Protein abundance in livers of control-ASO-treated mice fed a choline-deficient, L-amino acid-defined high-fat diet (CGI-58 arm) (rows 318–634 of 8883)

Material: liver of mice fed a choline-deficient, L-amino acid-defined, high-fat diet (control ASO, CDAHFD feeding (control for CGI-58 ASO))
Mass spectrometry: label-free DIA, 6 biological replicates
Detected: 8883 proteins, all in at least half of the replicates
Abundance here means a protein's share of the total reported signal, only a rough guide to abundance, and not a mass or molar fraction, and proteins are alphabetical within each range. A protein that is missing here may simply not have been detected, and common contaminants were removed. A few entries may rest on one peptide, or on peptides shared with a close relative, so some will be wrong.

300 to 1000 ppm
gene,name
Aass,"Alpha-aminoadipic semialdehyde synthase, mitochondrial"
Abat,"4-aminobutyrate aminotransferase, mitochondrial"
Abhd14b,Putative protein-lysine deacylase ABHD14B
Acox2,Peroxisomal acyl-coenzyme A oxidase 2
Acsl5,Long-chain-fatty-acid--CoA ligase 5
Actn4/Actn1/Actn3/…,Alpha-actinin-4
Aifm1,"Apoptosis-inducing factor 1, mitochondrial"
Akr7a2,Aflatoxin B1 aldehyde reductase member 2
Alad,Delta-aminolevulinic acid dehydratase
Aldh1a7,"Aldehyde dehydrogenase, cytosolic 1"
Aldh1b1,"Aldehyde dehydrogenase X, mitochondrial"
Aldh3a2,Aldehyde dehydrogenase family 3 member A2
Aldh9a1,4-trimethylaminobutyraldehyde dehydrogenase
Anp32a,Acidic leucine-rich nuclear phosphoprotein 32 family member A
Anxa6,Annexin A6
Asgr1,Asialoglycoprotein receptor 1
Blvrb,Flavin reductase (NADPH)
C3,Complement C3
Canx,Calnexin
Cbr1,Carbonyl reductase [NADPH] 1
Ces1,Liver carboxylesterase 1
Ces1c,Carboxylesterase 1C
Ces2e,Pyrethroid hydrolase Ces2e
Cisd1,CDGSH iron-sulfur domain-containing protein 1
Cox5b,"Cytochrome c oxidase subunit 5B, mitochondrial"
Cpt2,"Carnitine O-palmitoyltransferase 2, mitochondrial"
Crot,Peroxisomal carnitine O-octanoyltransferase
Cryz,Quinone oxidoreductase
Cs,"Citrate synthase, mitochondrial"
Ctsd,Cathepsin D
Ctsz,Cathepsin Z
Cyc1,"Cytochrome c1, heme protein, mitochondrial"
Cycs,"Cytochrome c, somatic"
Cyp27a1,"Sterol 26-hydroxylase, mitochondrial"
Cyp2a5,Cytochrome P450 2A5
Cyp3a13,Cytochrome P450 3A13
Cyp4a14,Cytochrome P450 4A14
D1Pas1/Ddx3y/Ddx3x,Putative ATP-dependent RNA helicase Pl10
Ddost,Dolichyl-diphosphooligosaccharide--protein glycosyltransferase 48 kDa subunit
Ddt,D-dopachrome decarboxylase
Ddx17,Probable ATP-dependent RNA helicase DDX17
Ddx3x,ATP-dependent RNA helicase DDX3X
Dhdh,"Trans-1,2-dihydrobenzene-1,2-diol dehydrogenase"
Dhrs1,Dehydrogenase/reductase SDR family member 1
Dhrs4,Dehydrogenase/reductase SDR family member 4
Dld,"Dihydrolipoyl dehydrogenase, mitochondrial"
Dlst,"Dihydrolipoyllysine-residue succinyltransferase component of 2-oxoglutarate dehydrogenase complex, mitochondrial"
Dstn,Destrin
Echdc2,"Enoyl-CoA hydratase domain-containing protein 2, mitochondrial"
Eef1b,Elongation factor 1-beta
Eef1d,Elongation factor 1-delta
Ehhadh,Peroxisomal bifunctional enzyme
Eif3j2/Eif3j1,Eukaryotic translation initiation factor 3 subunit J-B
Ephx1,Epoxide hydrolase 1
Ethe1,"Persulfide dioxygenase ETHE1, mitochondrial"
Fdx1,"Adrenodoxin, mitochondrial"
Fgg,Fibrinogen gamma chain
Fmo1,Flavin-containing monooxygenase 1
Fn1,Fibronectin
Fxyd1,Phospholemman
Galm,Galactose mutarotase
Ganab,Neutral alpha-glucosidase AB
Gc,Vitamin D-binding protein
Gclc,Glutamate--cysteine ligase catalytic subunit
Gclm,Glutamate--cysteine ligase regulatory subunit
Gdi2,Rab GDP dissociation inhibitor beta
Gpi,Glucose-6-phosphate isomerase
Gsta2/Gsta1,Glutathione S-transferase A2
Gstk1,Glutathione S-transferase kappa 1
Gstm4/Gstm2,Glutathione S-transferase Mu 4
H1-0,Histone H1.0
H2az2/H2az1,Histone H2A.V
H6pd,GDH/6PGL endoplasmic bifunctional protein
Hacl1,2-hydroxyacyl-CoA lyase 1
Hagh,"Hydroxyacylglutathione hydrolase, mitochondrial"
Hal,Histidine ammonia-lyase
Hdlbp,Vigilin
Hibadh,"3-hydroxyisobutyrate dehydrogenase, mitochondrial"
Hibch,"3-hydroxyisobutyryl-CoA hydrolase, mitochondrial"
Hint1,Adenosine 5'-monophosphoramidase HINT1
Hmgb1,High mobility group protein B1
Hnrnph1,Heterogeneous nuclear ribonucleoprotein H
Hnrnpu,Heterogeneous nuclear ribonucleoprotein U
Hsd17b2,Estradiol 17-beta-dehydrogenase 2
Hsd17b8,(3R)-3-hydroxyacyl-CoA dehydrogenase
Hyou1,Hypoxia up-regulated protein 1
Idh2,"Isocitrate dehydrogenase [NADP], mitochondrial"
Iqgap2,Ras GTPase-activating-like protein IQGAP2
Kyat3,Kynurenine--oxoglutarate transaminase 3
Kynu,Kynureninase
Lactb2,Endoribonuclease LACTB2
Lasp1,LIM and SH3 domain protein 1
Lcp1,Plastin-2
Me1,NADP-dependent malic enzyme
Mpst,3-mercaptopyruvate sulfurtransferase
Mtarc1,Mitochondrial amidoxime-reducing component 1
Mug1,Murinoglobulin-1
Myh9,Myosin-9
Myl6,Myosin light polypeptide 6
Naca,"Nascent polypeptide-associated complex subunit alpha, muscle-specific form"
Ndrg2,Protein NDRG2
Ndufa10,"NADH dehydrogenase [ubiquinone] 1 alpha subcomplex subunit 10, mitochondrial"
Ndufa7,NADH dehydrogenase [ubiquinone] 1 alpha subcomplex subunit 7
Ndufa8,NADH dehydrogenase [ubiquinone] 1 alpha subcomplex subunit 8
Ndufb10,NADH dehydrogenase [ubiquinone] 1 beta subcomplex subunit 10
Ndufb5,"NADH dehydrogenase [ubiquinone] 1 beta subcomplex subunit 5, mitochondrial"
Ndufs1,"NADH-ubiquinone oxidoreductase 75 kDa subunit, mitochondrial"
Ndufs7,"NADH dehydrogenase [ubiquinone] iron-sulfur protein 7, mitochondrial"
Ndufv2,"NADH dehydrogenase [ubiquinone] flavoprotein 2, mitochondrial"
Nherf1,Na(+)/H(+) exchange regulatory cofactor NHE-RF1
Nipsnap3b,Protein NipSnap homolog 3B
Nit2,Omega-amidase NIT2
Nme2,Nucleoside diphosphate kinase B
Nqo2,Ribosyldihydronicotinamide dehydrogenase [quinone]
Nsdhl,"Sterol-4-alpha-carboxylate 3-dehydrogenase, decarboxylating"
Pbld1,Phenazine biosynthesis-like domain-containing protein 1
Pcbp2,Poly(rC)-binding protein 2
Pdhb,"Pyruvate dehydrogenase E1 component subunit beta, mitochondrial"
Pdia5,Protein disulfide-isomerase A5
Pecr,Peroxisomal trans-2-enoyl-CoA reductase
Pgam1,Phosphoglycerate mutase 1
Pgrmc2,Membrane-associated progesterone receptor component 2
Phb1,Prohibitin 1
Phb2,Prohibitin-2
Pipox,Peroxisomal sarcosine oxidase
Pklr,Pyruvate kinase PKLR
Pkm,Pyruvate kinase PKM
Pnp,Purine nucleoside phosphorylase
Pnpo,Pyridoxine-5'-phosphate oxidase
Por,NADPH--cytochrome P450 reductase
Prdx2,Peroxiredoxin-2
Psma1,Proteasome subunit alpha type-1
Psma4,Proteasome subunit alpha type-4
Psma6,Proteasome subunit alpha type-6
Psma7,Proteasome subunit alpha type-7
Psmb4,Proteasome subunit beta type-4
Psme1,Proteasome activator complex subunit 1
Q91V76,Ester hydrolase C11orf54 homolog
Qprt,Nicotinate-nucleotide pyrophosphorylase [carboxylating]
Rab1b/Rab1a,Ras-related protein Rab-1B
Ran,GTP-binding nuclear protein Ran
Rbp4,Retinol-binding protein 4
Rpl10/Rpl10l,Large ribosomal subunit protein uL16
Rpl10a,Large ribosomal subunit protein uL1
Rpl12,Large ribosomal subunit protein uL11
Rpl18,Large ribosomal subunit protein eL18
Rpl21,Large ribosomal subunit protein eL21
Rpl23,Large ribosomal subunit protein uL14
Rpl3/Rpl3l,Large ribosomal subunit protein uL3
Rpl36,Large ribosomal subunit protein eL36
Rpl37a,Large ribosomal subunit protein eL43
Rpl4,Large ribosomal subunit protein uL4
Rpl5,Large ribosomal subunit protein uL18
Rpl7,Large ribosomal subunit protein uL30
Rpl9,Large ribosomal subunit protein uL6
Rpn1,Dolichyl-diphosphooligosaccharide--protein glycosyltransferase subunit 1
Rpn2,Dolichyl-diphosphooligosaccharide--protein glycosyltransferase subunit 2
Rps11,Small ribosomal subunit protein uS17
Rps15,Small ribosomal subunit protein uS19
Rps15a,Small ribosomal subunit protein uS8
Rps17,Small ribosomal subunit protein eS17
Rps19,Small ribosomal subunit protein eS19
Rps21,Small ribosomal subunit protein eS21
Rps24,Small ribosomal subunit protein eS24
Rrbp1,Ribosome-binding protein 1
Sar1b,Small COPII coat GTPase SAR1B
Sec14l4,SEC14-like protein 4
Sec61b,Protein transport protein Sec61 subunit beta
Serpina1b,Alpha-1-antitrypsin 1-2
Shmt1,"Serine hydroxymethyltransferase, cytosolic"
Shmt2,"Serine hydroxymethyltransferase, mitochondrial"
Slc25a1,"Tricarboxylate transport protein, mitochondrial"
Snd1,Staphylococcal nuclease domain-containing protein 1
Sod1,Superoxide dismutase [Cu-Zn]
Spr,Sepiapterin reductase
Ssr1,Translocon-associated protein subunit alpha
St13,Hsc70-interacting protein
Stip1,Stress-induced-phosphoprotein 1
Sucla2,"Succinate--CoA ligase [ADP-forming] subunit beta, mitochondrial"
Suclg2,"Succinate--CoA ligase [GDP-forming] subunit beta, mitochondrial"
Surf4,Surfeit locus protein 4
Taldo1,Transaldolase
Tecr,Very-long-chain enoyl-CoA reductase
Tgm2,Protein-glutamine gamma-glutamyltransferase 2
Tmed10,Transmembrane emp24 domain-containing protein 10
Tpm3,Tropomyosin alpha-3 chain
Tpp1,Tripeptidyl-peptidase 1
Ttc36,Tetratricopeptide repeat protein 36
Tufm,"Elongation factor Tu, mitochondrial"
Txndc5,Thioredoxin domain-containing protein 5
Uba1y/Uba1,Ubiquitin-like modifier-activating enzyme 1 Y
Ugdh,UDP-glucose 6-dehydrogenase
Ugt1a1,UDP-glucuronosyltransferase 1A1
Ugt2b37,UDP-glucuronosyltransferase
Ugt3a2,UDP-glucuronosyltransferase 3A2
Uqcrb,Cytochrome b-c1 complex subunit 7
Vapa,Vesicle-associated membrane protein-associated protein A
Vdac3,Non-selective voltage-gated ion channel VDAC3
Ywhag,14-3-3 protein gamma

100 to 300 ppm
symbol,protein
Aars1,"Alanine--tRNA ligase, cytoplasmic"
Acot3/Acot6/Acot4/…,Acyl-coenzyme A thioesterase 3
Acp5,Tartrate-resistant acid phosphatase type 5
Acy3,N-acyl-aromatic-L-amino acid amidohydrolase (carboxylate-forming)
Adi1,Acireductone dioxygenase
Agl,Glycogen debranching enzyme
Agmat,"Guanidino acid hydrolase, mitochondrial"
Akr1c19,"Aldo-keto reductase family 1, member C19"
Akr1d1,Aldo-keto reductase family 1 member D1
Aldoa,Fructose-bisphosphate aldolase A
Amacr,Alpha-methylacyl-CoA racemase
Amdhd1,Probable imidazolonepropionase
Ap2b1/Ap1b1,AP-2 complex subunit beta
Arcn1,Coatomer subunit delta
Arpc4,Actin-related protein 2/3 complex subunit 4
Aspdh,Aspartate dehydrogenase domain-containing protein
Atp11c,Phospholipid-transporting ATPase 11C
Bcap31,B-cell receptor-associated protein 31
Bckdha,"2-oxoisovalerate dehydrogenase subunit alpha, mitochondrial"
Bsg,Basigin
C1qbp,"Complement component 1 Q subcomponent-binding protein, mitochondrial"
Ca2,Carbonic anhydrase 2
Cct3,T-complex protein 1 subunit gamma
Cct6a,T-complex protein 1 subunit zeta
Ces2c,Acylcarnitine hydrolase
Clta,Clathrin light chain A
Cmpk1,UMP-CMP kinase
Cnpy2,Protein canopy homolog 2
Coasy,Bifunctional coenzyme A synthase
Cox6b1,Cytochrome c oxidase subunit 6B1
Cpox,"Oxygen-dependent coproporphyrinogen-III oxidase, mitochondrial"
Cpt1a,"Carnitine O-palmitoyltransferase 1, liver isoform"
Creg1,Protein CREG1
Cyp2c67,"Cytochrome P450, family 2, subfamily c, polypeptide 67"
Cyp2d22,Cytochrome P450
Cyp3a11,Cytochrome P450 3A11
Dars1,"Aspartate--tRNA ligase, cytoplasmic"
Dbt,"Lipoamide acyltransferase component of branched-chain alpha-keto acid dehydrogenase complex, mitochondrial"
Decr2,"Peroxisomal 2,4-dienoyl-CoA reductase [(3E)-enoyl-CoA-producing]"
Dnajc3,DnaJ homolog subfamily C member 3
Dpp4,Dipeptidyl peptidase 4
Dpyd,Dihydropyrimidine dehydrogenase [NADP(+)]
Ech1,"Delta(3,5)-Delta(2,4)-dienoyl-CoA isomerase, mitochondrial"
Echdc1,Ethylmalonyl-CoA decarboxylase
Eprs1,Bifunctional glutamate/proline--tRNA ligase
Erp29,Endoplasmic reticulum resident protein 29
Erp44,Endoplasmic reticulum resident protein 44
Fabp4,"Fatty acid-binding protein, adipocyte"
Fasn,Fatty acid synthase
Ftl1,Ferritin light chain 1
Gatd3,"Glutamine amidotransferase-like class 1 domain-containing protein 3, mitochondrial"
Gbe1,"1,4-alpha-glucan-branching enzyme"
Gk,Glycerol kinase
Gpt2,Alanine aminotransferase 2
Grpel1,"GrpE protein homolog 1, mitochondrial"
H2-K1,"H-2 class I histocompatibility antigen, K-B alpha chain"
H2-Q10,"H-2 class I histocompatibility antigen, Q10 alpha chain"
Hm13,Signal peptide peptidase
Hmgcl,"Hydroxymethylglutaryl-CoA lyase, mitochondrial"
Hnrnpc,Heterogeneous nuclear ribonucleoproteins C1/C2
Hsd17b12,Very-long-chain 3-oxoacyl-CoA reductase
Hsd3b2/Hsd3b3,3 beta-hydroxysteroid dehydrogenase/Delta 5-->4-isomerase type 2
Idi1,Isopentenyl-diphosphate Delta-isomerase 1
Iigp1,Interferon-inducible GTPase 1
Immt,MICOS complex subunit Mic60
Lamp2,Lysosome-associated membrane glycoprotein 2
Lipa,Lysosomal acid lipase/cholesteryl ester hydrolase
Lman1,Protein ERGIC-53
Lman2,Vesicular integral-membrane protein VIP36
Macroh2a1,Core histone macro-H2A.1
Manf,Mesencephalic astrocyte-derived neurotrophic factor
Mat2a,S-adenosylmethionine synthase isoform type-2
Mettl7a1,Methyltransferase like 7A1
Myl12b,Myosin regulatory light chain 12B
Myl9,Myosin regulatory light polypeptide 9
Nat8f2,N-acetyltransferase family 8 member 2
Ncl,Nucleolin
Ndufs3,"NADH dehydrogenase [ubiquinone] iron-sulfur protein 3, mitochondrial"
Ndufs4,"NADH dehydrogenase [ubiquinone] iron-sulfur protein 4, mitochondrial"
Ndufs8,"NADH dehydrogenase [ubiquinone] iron-sulfur protein 8, mitochondrial"
Ndufv1,"NADH dehydrogenase [ubiquinone] flavoprotein 1, mitochondrial"
Pa2g4,Proliferation-associated protein 2G4
Pcca,"Propionyl-CoA carboxylase alpha chain, mitochondrial"
Pccb,"Propionyl-CoA carboxylase beta chain, mitochondrial"
Pon1,Serum paraoxonase/arylesterase 1
Prkcsh,Glucosidase 2 subunit beta
Prodh,"Proline dehydrogenase 1, mitochondrial"
Psma3,Proteasome subunit alpha type-3
Psma5,Proteasome subunit alpha type-5
Psmb6,Proteasome subunit beta type-6
Psmd14,26S proteasome non-ATPase regulatory subunit 14
Ptges3,Prostaglandin E synthase 3
Rab10,Ras-related protein Rab-10
Rab11b/Rab11a,Ras-related protein Rab-11B
Rab7a,Ras-related protein Rab-7a
Rpl15,Large ribosomal subunit protein eL15
Rps20,Small ribosomal subunit protein uS10
Rps27l,Small ribosomal subunit protein eS27-like
Rps6,Small ribosomal subunit protein eS6
Sh3bgrl,Adapter Sh3bgrl
Slc25a11,Mitochondrial 2-oxoglutarate/malate carrier protein
Slc2a2,"Solute carrier family 2, facilitated glucose transporter member 2"
Spcs1,Signal peptidase complex subunit 1
Srsf3,Serine/arginine-rich splicing factor 3
Srsf4,Serine/arginine-rich splicing factor 4
Tcp1,T-complex protein 1 subunit alpha
Tmed2,Transmembrane emp24 domain-containing protein 2
Tmed5,Transmembrane emp24 domain-containing protein 5
Tpm2,Tropomyosin beta chain
Tpt1,Translationally-controlled tumor protein
Ttpa,Alpha-tocopherol transfer protein
Txnl1,Thioredoxin-like protein 1
Ube2d2/Ube2d2b/Ube2d3,Ubiquitin-conjugating enzyme E2 D2
Ube2v2/Ube2v1,Ubiquitin-conjugating enzyme E2 variant 2
Ugt1a6b,UDP-glucuronosyltransferase
Vdac2,Non-selective voltage-gated ion channel VDAC2
Vwa8,von Willebrand factor A domain-containing protein 8
Ywhab,14-3-3 protein beta/alpha